## CE 24:2

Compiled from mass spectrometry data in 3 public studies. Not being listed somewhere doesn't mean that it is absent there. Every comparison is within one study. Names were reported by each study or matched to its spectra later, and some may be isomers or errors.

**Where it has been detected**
BE(2) cells (Homo sapiens) [1 study]
CHLA-122 cells (Homo sapiens) [1 study]
CHLA-15 cells (Homo sapiens) [1 study]
adrenal gland (Mus musculus) [1 study]
testis (Mus musculus) [1 study]
liver (Mus musculus) [1 study]